== Ubl4a Ubiquitin-like protein 4A in Rattus norvegicus ==

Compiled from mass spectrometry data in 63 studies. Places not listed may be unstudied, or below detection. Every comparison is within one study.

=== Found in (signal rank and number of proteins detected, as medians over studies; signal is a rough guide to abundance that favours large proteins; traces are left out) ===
  INS-1E cells [rank 1800 of 10000 (1 study)]
  INS-1 832/13 cells [rank 1000 of 3200 (1 study)]
  cerebellum molecular layer [rank 1500 of 5100 (1 study)]
  spermatids [rank 1400 of 4200 (1 study)]
  kidney tubules [rank 1800 of 5900 (1 study)]
  visual cortex [rank 1100 of 1900 (1 study)]
  astrocytes [rank 1500 of 3700 (1 study)]
  cortical neurons [rank 1700 of 4700 (1 study)]
  C6 cells [rank 930 of 1300 (1 study)]
  right atrium [rank 1900 of 5700 (1 study)]
  primitive heart tube [rank 2200 of 7100 (1 study)]
  cardiomyocytes [rank 1500 of 3500 (2 studies, 1200 to 1900)]
  cerebellar white matter [rank 1900 of 4900 (1 study)]
  NR8383 cells [rank 2100 of 6000 (1 study)]
  heart primordium [rank 2300 of 7200 (1 study)]
  oligodendrocyte precursor cells [rank 1600 of 3400 (1 study)]
  lung [rank 2400 of 7600 (2 studies, 2300 to 2500)]
  neurointermediate lobe of pituitary [rank 2400 of 7400 (2 studies, 2200 to 2500)]
  INS-1 cells [rank 2000 of 5000 (1 study)]
  heart ventricle [rank 1300 of 2100 (1 study)]
  Sertoli cells [rank 1900 of 4400 (1 study)]
  lateral septum [rank 1800 of 3800 (1 study)]
  left atrium [rank 2200 of 5600 (1 study)]
  PC12 cells [rank 1800 of 3700 (2 studies, 1700 to 1900)]
  left ventricle [rank 2100 of 5400 (1 study)]
  spleen [rank 1500 of 2600 (1 study)]
  right ventricle [rank 2200 of 5300 (1 study)]
  testis [rank 1600 of 2900 (3 studies, 1400 to 1600)]
  glomerulus [rank 2400 of 6200 (1 study)]
  brain [rank 1800 of 3500 (5 studies, 1500 to 2000)]
  kidney [rank 2200 of 5100 (5 studies, 1700 to 2600)]
  medial prefrontal cortex [rank 2100 of 4500 (1 study)]
  prostate [rank 1900 of 3900 (1 study)]
  spermatocytes [rank 2100 of 4300 (1 study)]
  heart left ventricle [rank 1900 of 3600 (2 studies, 1800 to 2100)]
  frontal cortex [rank 2300 of 4800 (1 study)]
  skeletal muscle [rank 2000 of 3400 (1 study)]
  heart [rank 2200 of 4200 (9 studies, middle half 1300 to 2400)]
  hippocampus [rank 2400 of 4800 (5 studies, 1300 to 3100)]
  liver [rank 2100 of 3600 (8 studies, middle half 1600 to 2400)]
  trigeminal ganglion [rank 2400 of 4800 (1 study)]
  cerebral cortex [rank 2200 of 3900 (1 study)]
  nucleus accumbens [rank 2800 of 5900 (2 studies, 1700 to 3900)]
  RCS cells [rank 2200 of 3400 (1 study)]
  spinal cord [rank 2800 of 5500 (4 studies, 1400 to 3900)]
  thymus [rank 2500 of 3800 (1 study)]
  cultured neuronal cells [rank 3300 of 6300 (1 study)]
  bone marrow mesenchymal stromal cells [rank 4000 of 7300 (1 study)]

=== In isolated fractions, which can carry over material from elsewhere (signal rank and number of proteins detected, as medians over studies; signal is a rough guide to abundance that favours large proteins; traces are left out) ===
  INS-1E cells, cytoplasm [rank 830 of 6800 (1 study)]

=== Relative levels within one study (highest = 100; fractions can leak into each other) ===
  testis 100, skeletal muscle 64, kidney 50, lung 48
  fractions of INS-1E cells: cytoplasm 100, whole 27, membranes 5, nucleus 3

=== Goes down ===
  angiotumoroids of primary rat breast tumor cells co-cultured with adipose-derived microvascular fragments in low-attachment culture vs spheroids of primary rat breast tumor cells grown in low-attachment culture | angiotumoroid (tumor cells plus microvascular fragments) vs tumor cell spheroid | 1.5x (n=4)
  rat RCS chondrosarcoma cells | Torin1 vs untreated, Fam134a/b/c triple knockout | 1.5x (n=4)

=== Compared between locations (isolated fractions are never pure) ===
  Rattus norvegicus INS-1E cells | cytoplasm vs total lysate | 2.5x higher (n=3)
  Rattus norvegicus INS-1E cells | membrane fraction vs total lysate | 6.3x lower (n=3)
  Rattus norvegicus INS-1E cells | nucleus vs total lysate | 11x lower (n=3)
  Rattus norvegicus | testis vs liver, both fresh frozen | 2.2x higher (n=4)
  Rattus norvegicus | testis vs kidney | 2.1x higher (n=4)